## TG 16:0_18:2_22:5

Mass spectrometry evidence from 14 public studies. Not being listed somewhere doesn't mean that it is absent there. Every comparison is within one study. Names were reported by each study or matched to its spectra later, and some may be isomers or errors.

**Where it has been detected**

* liver (Mus musculus) [3 studies]
* blood plasma (Homo sapiens) [2 studies]
* blood plasma (Mus musculus) [2 studies]
* CD4+ T cells (Homo sapiens) [1 study]
* breast milk (Homo sapiens) [1 study]
* blood serum (Homo sapiens) [1 study]
* white adipose tissue (Homo sapiens) [1 study]
* adrenal gland (Mus musculus) [1 study]
* brown adipose tissue (Mus musculus) [1 study]
* eye (Mus musculus) [1 study]
* kidney (Mus musculus) [1 study]
* skeletal muscle (Mus musculus) [1 study]
* testis (Mus musculus) [1 study]
* white adipose tissue (Mus musculus) [1 study]
* retina (Mus musculus) [1 study]
* lung (Mus musculus) [1 study]
* lung (Mus musculus with Mycobacterium tuberculosis) [1 study]
* heart (Mus musculus) [1 study]
* liver tumor (Mus musculus) [1 study]

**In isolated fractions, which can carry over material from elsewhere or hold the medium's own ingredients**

* heart, mitochondria (Mus musculus) [1 study]

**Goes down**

* Fads2 knockout vs wild type [brown adipose tissue of 8-10 week old male C57BL/6J mice]: 2.2x (n=3)
* Fads2 knockout vs wild type [liver of 8-10 week old male C57BL/6J mice]: 1.5x (n=3)
* 12 weeks after Mycobacterium tuberculosis infection vs uninfected [lung of adult female BALB/c mice]: 1.8x (n=5)